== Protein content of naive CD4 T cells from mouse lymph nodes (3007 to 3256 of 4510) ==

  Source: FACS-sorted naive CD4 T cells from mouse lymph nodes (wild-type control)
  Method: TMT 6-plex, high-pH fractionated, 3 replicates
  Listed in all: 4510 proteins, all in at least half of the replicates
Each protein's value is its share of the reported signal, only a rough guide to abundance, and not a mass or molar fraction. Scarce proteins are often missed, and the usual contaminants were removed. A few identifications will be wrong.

3007. Inpp4a – Inositol polyphosphate-4-phosphatase type I A — 47 ppm
3008. Limk2 – LIM domain kinase 2 — 47 ppm
3009. Cog7 – Conserved oligomeric Golgi complex subunit 7 — 47 ppm
3010. Sp2 – Transcription factor Sp2 — 47 ppm
3011. Agpat1 – 1-acyl-sn-glycerol-3-phosphate acyltransferase alpha — 47 ppm
3012. Tm9sf4 – Transmembrane 9 superfamily member 4 — 47 ppm
3013. Mrps18a – Large ribosomal subunit protein mL66 — 47 ppm
3014. Specc1l – Cytospin-A — 47 ppm
3015. Prkci – Protein kinase C iota type — 47 ppm
3016. Mkrn2 – E3 ubiquitin-protein ligase makorin-2 — 47 ppm
3017. Msl1 – Male-specific lethal 1 homolog — 47 ppm
3018. Irf2bp2 – Interferon regulatory factor 2-binding protein 2 — 47 ppm
3019. Babam1 – BRISC and BRCA1-A complex member 1 — 46 ppm
3020. Il4i1 – L-amino-acid oxidase — 46 ppm
3021. Lig1 – DNA ligase 1 — 46 ppm
3022. Patl1 – Protein PAT1 homolog 1 — 46 ppm
3023. Cryzl1 – Quinone oxidoreductase-like protein 1 — 46 ppm
3024. Phf20 – PHD finger protein 20 — 46 ppm
3025. Atf7ip – Activating transcription factor 7-interacting protein 1 — 46 ppm
3026. Bcl2 – Apoptosis regulator Bcl-2 — 46 ppm
3027. Ndufa12 – NADH dehydrogenase [ubiquinone] 1 alpha subcomplex subunit 12 — 46 ppm
3028. Rap1a – Ras-related protein Rap-1A — 46 ppm
3029. Scamp2 – Secretory carrier-associated membrane protein 2 — 46 ppm
3030. Cyb5r4 – Cytochrome b5 reductase 4 — 46 ppm
3031. Ptcd1 – Pentatricopeptide repeat-containing protein 1, mitochondrial — 46 ppm
3032. Vps33a – Vacuolar protein sorting-associated protein 33A — 46 ppm
3033. Rpp38 – Ribonuclease P protein subunit p38 — 46 ppm
3034. Katnb1 – Katanin p80 WD40 repeat-containing subunit B1 — 46 ppm
3035. Pip4k2c – Phosphatidylinositol 5-phosphate 4-kinase type-2 gamma — 46 ppm
3036. Tmx4 – Thioredoxin-related transmembrane protein 4 — 46 ppm
3037. Rad1 – Cell cycle checkpoint protein RAD1 — 46 ppm
3038. Acsl4 – Long-chain-fatty-acid--CoA ligase 4 — 46 ppm
3039. Rchy1 – RING finger and CHY zinc finger domain-containing protein 1 — 46 ppm
3040. Smg7 – Nonsense-mediated mRNA decay factor SMG7 — 46 ppm
3041. Gys1 – Glycogen [starch] synthase, muscle — 46 ppm
3042. Trim41 – E3 ubiquitin-protein ligase TRIM41 — 46 ppm
3043. Dyrk1a – Dual specificity tyrosine-phosphorylation-regulated kinase 1A — 46 ppm
3044. Fry – Protein furry homolog — 46 ppm
3045. Dapk3 – Death-associated protein kinase 3 — 46 ppm
3046. Wdr91 – WD repeat-containing protein 91 — 45 ppm
3047. Atp5pb – ATP synthase peripheral stalk subunit b, mitochondrial — 45 ppm
3048. Kmt2e – Inactive histone-lysine N-methyltransferase 2E — 45 ppm
3049. Trappc4 – Trafficking protein particle complex subunit 4 — 45 ppm
3050. Cdyl – Chromodomain Y-like protein — 45 ppm
3051. Pitpnm2 – Membrane-associated phosphatidylinositol transfer protein 2 — 45 ppm
3052. Setd1b – Histone-lysine N-methyltransferase SETD1B — 45 ppm
3053. Akap10 – A-kinase anchor protein 10, mitochondrial — 45 ppm
3054. Comt – Catechol O-methyltransferase — 45 ppm
3055. Cnn2 – Calponin-2 — 45 ppm
3056. Telo2 – Telomere length regulation protein TEL2 homolog — 45 ppm
3057. Gtf3c5 – General transcription factor 3C polypeptide 5 — 45 ppm
3058. Ap5z1 – AP-5 complex subunit zeta-1 — 45 ppm
3059. Tom1 – Target of Myb1 membrane trafficking protein — 45 ppm
3060. Ints11 – Integrator complex subunit 11 — 45 ppm
3061. Ak3 – GTP:AMP phosphotransferase AK3, mitochondrial — 45 ppm
3062. Dnajb12 – DnaJ homolog subfamily B member 12 — 45 ppm
3063. Tsg101 – Tumor susceptibility gene 101 protein — 45 ppm
3064. Klhl11 – Kelch-like protein 11 — 45 ppm
3065. Ccdc59 – Thyroid transcription factor 1-associated protein 26 — 45 ppm
3066. Ppp3cc – Serine/threonine-protein phosphatase 2B catalytic subunit gamma isoform — 45 ppm
3067. Sqstm1 – Sequestosome-1 — 45 ppm
3068. Mlycd – Malonyl-CoA decarboxylase, mitochondrial — 45 ppm
3069. Brat1 – Integrator complex assembly factor BRAT1 — 45 ppm
3070. Nme7 – Nucleoside diphosphate kinase homolog 7 — 45 ppm
3071. Aatf – Protein AATF — 45 ppm
3072. Ugdh – UDP-glucose 6-dehydrogenase — 45 ppm
3073. Ralgps2 – Ras-specific guanine nucleotide-releasing factor RalGPS2 — 45 ppm
3074. Smg5 – Nonsense-mediated mRNA decay factor SMG5 — 44 ppm
3075. Rprd1a – Regulation of nuclear pre-mRNA domain-containing protein 1A — 44 ppm
3076. Hmgcl/Hmgcll1 – Hydroxymethylglutaryl-CoA lyase, mitochondrial — 44 ppm
3077. Btg1 – Protein BTG1 — 44 ppm
3078. Esco1 – N-acetyltransferase ESCO1 — 44 ppm
3079. Lgals3bp – Galectin-3-binding protein — 44 ppm
3080. Mtch1 – Mitochondrial carrier homolog 1 — 44 ppm
3081. Rapgef2 – Rap guanine nucleotide exchange factor 2 — 44 ppm
3082. Ptdss1 – Phosphatidylserine synthase 1 — 44 ppm
3083. Arnt – Aryl hydrocarbon receptor nuclear translocator — 44 ppm
3084. Rae1 – mRNA export factor — 44 ppm
3085. Ssh2 – Protein phosphatase Slingshot homolog 2 — 44 ppm
3086. Nsun4 – 5-cytosine rRNA methyltransferase NSUN4 — 44 ppm
3087. Daam1 – Disheveled-associated activator of morphogenesis 1 — 44 ppm
3088. Ei24 – Etoposide-induced protein 2.4 — 44 ppm
3089. Rps6ka1 – Ribosomal protein S6 kinase alpha-1 — 44 ppm
3090. Med17 – Mediator of RNA polymerase II transcription subunit 17 — 44 ppm
3091. Ppp4c – Serine/threonine-protein phosphatase 4 catalytic subunit — 44 ppm
3092. Ofd1 – Centriole and centriolar satellite protein OFD1 — 44 ppm
3093. Traf6 – TNF receptor-associated factor 6 — 44 ppm
3094. Znf24 – Zinc finger protein 24 — 43 ppm
3095. Gcc2 – GRIP and coiled-coil domain-containing protein 2 — 43 ppm
3096. Stx12 – Syntaxin-12 — 43 ppm
3097. Bicdl1 – BICD family-like cargo adapter 1 — 43 ppm
3098. Pdpk1 – 3-phosphoinositide-dependent protein kinase 1 — 43 ppm
3099. Ube2o – (E3-independent) E2 ubiquitin-conjugating enzyme UBE2O — 43 ppm
3100. Lime1 – Lck-interacting transmembrane adapter 1 — 43 ppm
3101. Ripor1 – Rho family-interacting cell polarization regulator 1 — 43 ppm
3102. Wrap53 – Telomerase Cajal body protein 1 — 43 ppm
3103. Lmf2 – Lipase maturation factor 2 — 43 ppm
3104. Als2 – Alsin — 43 ppm
3105. Mogat1 – 2-acylglycerol O-acyltransferase 1 — 43 ppm
3106. Arrb1 – Beta-arrestin-1 — 43 ppm
3107. Ttc7a – Tetratricopeptide repeat protein 7A — 43 ppm
3108. Mdm1 – Nuclear protein MDM1 — 43 ppm
3109. Mrpl47 – Large ribosomal subunit protein uL29m — 42 ppm
3110. Mrpl22 – Large ribosomal subunit protein uL22m — 42 ppm
3111. Abcb8 – Mitochondrial potassium channel ATP-binding subunit — 42 ppm
3112. Map2k7 – Dual specificity mitogen-activated protein kinase kinase 7 — 42 ppm
3113. Slc7a5 – Large neutral amino acids transporter small subunit 1 — 42 ppm
3114. Ada – Adenosine deaminase — 42 ppm
3115. Psmg2 – Proteasome assembly chaperone 2 — 42 ppm
3116. Psmd7 – 26S proteasome non-ATPase regulatory subunit 7 — 42 ppm
3117. Pum2 – Pumilio homolog 2 — 42 ppm
3118. Dpp7 – Dipeptidyl peptidase 2 — 42 ppm
3119. Nktr – NK-tumor recognition protein — 42 ppm
3120. Ogg1 – N-glycosylase/DNA lyase — 42 ppm
3121. Tnpo2 – Transportin-2 — 42 ppm
3122. Bicd2 – Protein bicaudal D homolog 2 — 42 ppm
3123. Tmem63a – Mechanosensitive cation channel TMEM63A — 42 ppm
3124. Scml4 – Sex comb on midleg-like protein 4 — 42 ppm
3125. Washc2 – WASH complex subunit 2 — 42 ppm
3126. Hibadh – 3-hydroxyisobutyrate dehydrogenase, mitochondrial — 42 ppm
3127. Agpat3 – 1-acyl-sn-glycerol-3-phosphate acyltransferase gamma — 42 ppm
3128. Tent4b – Terminal nucleotidyltransferase 4B — 42 ppm
3129. Psmb5 – Proteasome subunit beta type-5 — 42 ppm
3130. Ttyh3 – Protein tweety homolog 3 — 42 ppm
3131. Riok1 – Serine/threonine-protein kinase RIO1 — 42 ppm
3132. Prune1 – Exopolyphosphatase PRUNE1 — 41 ppm
3133. Imp3 – U3 small nucleolar ribonucleoprotein protein IMP3 — 41 ppm
3134. Mon1b – Vacuolar fusion protein MON1 homolog B — 41 ppm
3135. Abr – Active breakpoint cluster region-related protein — 41 ppm
3136. Tmem30a – Cell cycle control protein 50A — 41 ppm
3137. Cd28 – T-cell-specific surface glycoprotein CD28 — 41 ppm
3138. Sipa1l1 – Signal-induced proliferation-associated 1-like protein 1 — 41 ppm
3139. Vcl – Vinculin — 41 ppm
3140. Gorasp2 – Golgi reassembly-stacking protein 2 — 41 ppm
3141. Dhrs7b – Dehydrogenase/reductase SDR family member 7B — 41 ppm
3142. Sdccag8 – Serologically defined colon cancer antigen 8 homolog — 41 ppm
3143. Snx18 – Sorting nexin-18 — 41 ppm
3144. Kcmf1 – E3 ubiquitin-protein ligase KCMF1 — 41 ppm
3145. Rngtt – mRNA-capping enzyme — 41 ppm
3146. Stat5b – Signal transducer and activator of transcription 5B — 41 ppm
3147. Rps6kb1 – Ribosomal protein S6 kinase beta-1 — 41 ppm
3148. Smyd5 – Protein-lysine N-trimethyltransferase SMYD5 — 41 ppm
3149. Sema4b – Semaphorin-4B — 41 ppm
3150. Eeig1 – Early estrogen-induced gene 1 protein — 41 ppm
3151. Wdfy1 – WD repeat and FYVE domain-containing protein 1 — 41 ppm
3152. Arhgap10 – Rho GTPase-activating protein 10 — 41 ppm
3153. Camkk2 – Calcium/calmodulin-dependent protein kinase kinase 2 — 41 ppm
3154. Otud6b – Deubiquitinase OTUD6B — 41 ppm
3155. Pafah1b3 – Platelet-activating factor acetylhydrolase IB subunit alpha1 — 41 ppm
3156. Dimt1 – Dimethyladenosine transferase — 41 ppm
3157. Trmt10c – tRNA methyltransferase 10 homolog C — 41 ppm
3158. Lias – Lipoyl synthase, mitochondrial — 41 ppm
3159. Nab1 – NGFI-A-binding protein 1 — 41 ppm
3160. Vti1a – Vesicle transport through interaction with t-SNAREs homolog 1A — 41 ppm
3161. Retreg3 – Reticulophagy regulator 3 — 40 ppm
3162. Ipo11 – Importin-11 — 40 ppm
3163. Asap1 – Arf-GAP with SH3 domain, ANK repeat and PH domain-containing protein 1 — 40 ppm
3164. Kpna3 – Importin subunit alpha-4 — 40 ppm
3165. Ptma – Prothymosin alpha — 40 ppm
3166. Ppig – Peptidyl-prolyl cis-trans isomerase G — 40 ppm
3167. Atg2b – Autophagy-related protein 2 homolog B — 40 ppm
3168. Arl3 – ADP-ribosylation factor-like protein 3 — 40 ppm
3169. Hras – GTPase HRas — 40 ppm
3170. Sphk2 – Sphingosine kinase 2 — 40 ppm
3171. Hdac6 – Protein deacetylase HDAC6 — 40 ppm
3172. E2f4 – Transcription factor E2F4 — 40 ppm
3173. Ess2 – Splicing factor ESS-2 homolog — 40 ppm
3174. Nup37 – Nucleoporin Nup37 — 40 ppm
3175. Kpna4 – Importin subunit alpha-3 — 40 ppm
3176. Gstt2 – Glutathione S-transferase theta-2 — 40 ppm
3177. Rhbdf2 – Inactive rhomboid protein 2 — 40 ppm
3178. Cmc2 – COX assembly mitochondrial protein 2 homolog — 40 ppm
3179. Tnrc6c – Trinucleotide repeat-containing gene 6C protein — 39 ppm
3180. Gphn – Gephyrin — 39 ppm
3181. Tyw1 – S-adenosyl-L-methionine-dependent tRNA 4-demethylwyosine synthase TYW1 — 39 ppm
3182. Znf706 – Zinc finger protein 706 — 39 ppm
3183. Shkbp1 – SH3KBP1-binding protein 1 — 39 ppm
3184. Mettl23/Kcnk13 – Histone-arginine methyltransferase METTL23 — 39 ppm
3185. Oas3 – 2'-5'-oligoadenylate synthase 3 — 39 ppm
3186. Rab28 – Ras-related protein Rab-28 — 39 ppm
3187. Isy1 – Pre-mRNA-splicing factor ISY1 homolog — 39 ppm
3188. Rab33b/Rab33a – Ras-related protein Rab-33B — 39 ppm
3189. Ppcs – Phosphopantothenate--cysteine ligase — 39 ppm
3190. Glyctk – Glycerate kinase — 39 ppm
3191. Pikfyve – 1-phosphatidylinositol 3-phosphate 5-kinase — 39 ppm
3192. Rad17 – Cell cycle checkpoint protein RAD17 — 39 ppm
3193. Kyat3 – Kynurenine--oxoglutarate transaminase 3 — 39 ppm
3194. Trmt61a – tRNA (adenine(58)-N(1))-methyltransferase catalytic subunit TRMT61A — 39 ppm
3195. Wars2 – Tryptophan--tRNA ligase, mitochondrial — 39 ppm
3196. Zmiz1 – Zinc finger MIZ domain-containing protein 1 — 39 ppm
3197. Acot7 – Cytosolic acyl coenzyme A thioester hydrolase — 39 ppm
3198. Spryd4 – SPRY domain-containing protein 4 — 39 ppm
3199. Sap30bp – SAP30-binding protein — 39 ppm
3200. Fyco1 – FYVE and coiled-coil domain-containing protein 1 — 39 ppm
3201. Atn1 – Atrophin-1 — 39 ppm
3202. Rtf2 – Replication termination factor 2 — 39 ppm
3203. Ncoa1 – Nuclear receptor coactivator 1 — 39 ppm
3204. Ate1 – Arginyl-tRNA--protein transferase 1 — 39 ppm
3205. Bach2 – Transcription regulator protein BACH2 — 38 ppm
3206. Cbx4 – E3 SUMO-protein ligase CBX4 — 38 ppm
3207. Mrps9 – Small ribosomal subunit protein uS9m — 38 ppm
3208. Dcp1a – mRNA-decapping enzyme 1A — 38 ppm
3209. Cisd2 – CDGSH iron-sulfur domain-containing protein 2 — 38 ppm
3210. Wdr59 – GATOR2 complex protein WDR59 — 38 ppm
3211. Clp1 – Polyribonucleotide 5'-hydroxyl-kinase Clp1 — 38 ppm
3212. Nedd1 – Protein NEDD1 — 38 ppm
3213. Ddx51 – ATP-dependent RNA helicase DDX51 — 38 ppm
3214. Trip4 – Activating signal cointegrator 1 — 38 ppm
3215. Ambra1 – Activating molecule in BECN1-regulated autophagy protein 1 — 38 ppm
3216. Mib2 – E3 ubiquitin-protein ligase MIB2 — 38 ppm
3217. Smyd3 – Histone-lysine N-methyltransferase SMYD3 — 38 ppm
3218. Hspa1a/Hspa1b/Hspa1l – Heat shock 70 kDa protein 1A — 38 ppm
3219. Dhrs4 – Dehydrogenase/reductase SDR family member 4 — 38 ppm
3220. Smurf2 – E3 ubiquitin-protein ligase SMURF2 — 38 ppm
3221. Mtf2 – Metal-response element-binding transcription factor 2 — 38 ppm
3222. Pcm1 – Pericentriolar material 1 protein — 38 ppm
3223. P01852 – T-cell receptor beta-1 chain C region — 38 ppm
3224. Mcu – Calcium uniporter protein, mitochondrial — 38 ppm
3225. Egln1 – Egl nine homolog 1 — 38 ppm
3226. Mrps24 – Small ribosomal subunit protein uS3m — 38 ppm
3227. Alkbh5 – RNA demethylase ALKBH5 — 38 ppm
3228. Pgp – Glycerol-3-phosphate phosphatase — 38 ppm
3229. Nceh1 – Neutral cholesterol ester hydrolase 1 — 38 ppm
3230. Ganc – Neutral alpha-glucosidase C — 38 ppm
3231. Cyb5b – Cytochrome b5 type B — 38 ppm
3232. Rp2 – Protein XRP2 — 38 ppm
3233. Pgap1 – GPI inositol-deacylase — 38 ppm
3234. Vps29 – Vacuolar protein sorting-associated protein 29 — 38 ppm
3235. Brd7 – Bromodomain-containing protein 7 — 38 ppm
3236. Bcs1l – Mitochondrial chaperone BCS1 — 38 ppm
3237. Nemf – Ribosome quality control complex subunit NEMF — 38 ppm
3238. Tmf1 – TATA element modulatory factor — 37 ppm
3239. Fam91a1 – Protein FAM91A1 — 37 ppm
3240. Tsfm – Elongation factor Ts, mitochondrial — 37 ppm
3241. Znf451 – E3 SUMO-protein ligase ZNF451 — 37 ppm
3242. Mapk7 – Mitogen-activated protein kinase 7 — 37 ppm
3243. Rsu1 – Ras suppressor protein 1 — 37 ppm
3244. Trpv2 – Transient receptor potential cation channel subfamily V member 2 — 37 ppm
3245. Abcg3 – ATP-binding cassette sub-family G member 3 — 37 ppm
3246. Nfkbib – NF-kappa-B inhibitor beta — 37 ppm
3247. Uvssa – UV-stimulated scaffold protein A — 37 ppm
3248. Mef2d – Myocyte-specific enhancer factor 2D — 37 ppm
3249. Sumf2 – Inactive C-alpha-formylglycine-generating enzyme 2 — 37 ppm
3250. Stx16 – Syntaxin-16 — 37 ppm
3251. Itgav – Integrin alpha-V — 37 ppm
3252. Rufy1 – RUN and FYVE domain-containing protein 1 — 37 ppm
3253. Fam98b – Protein FAM98B — 37 ppm
3254. Azi2 – 5-azacytidine-induced protein 2 — 37 ppm
3255. Samd1 – Sterile alpha motif domain-containing protein 1 — 37 ppm
3256. Pak1ip1 – p21-activated protein kinase-interacting protein 1 — 37 ppm